**Caenorhabditis elegans pph-5 Serine/threonine-protein phosphatase 5**

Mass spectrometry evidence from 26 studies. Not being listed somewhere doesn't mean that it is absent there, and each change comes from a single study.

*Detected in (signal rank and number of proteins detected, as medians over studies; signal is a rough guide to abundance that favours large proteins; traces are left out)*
- embryo	rank 730 of 1900 (1 study)
- young adult	rank 1400 of 5200 (2 studies, 1300 to 1500)
- whole organism	rank 1300 of 4100 (6 studies, 990 to 2700)
- whole animal	rank 1400 of 4700 (4 studies, 1200 to 1700)
- whole body	rank 1600 of 5100 (8 studies, middle half 1100 to 1800)
- larva	rank 1300 of 3300 (1 study)
- dauer larva	rank 1400 of 3100 (1 study)
- gonad	rank 1400 of 2500 (1 study)
- L4 larva	rank 1700 of 3800 (2 studies, 1100 to 2300)
- adult worm	rank 1400 of 2100 (1 study)
- intestine	rank 1500 of 2100 (1 study)

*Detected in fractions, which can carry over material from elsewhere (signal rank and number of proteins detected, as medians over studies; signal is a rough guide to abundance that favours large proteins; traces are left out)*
- whole-animal lysate, soluble fraction	rank 880 of 4000 (1 study)

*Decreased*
- added Hsp16.2 vs no added chaperone — insoluble fraction of lysate from non-synchronized hsp-17 deletion Caenorhabditis elegans heated at 37 °C — 3.3-fold (n=4)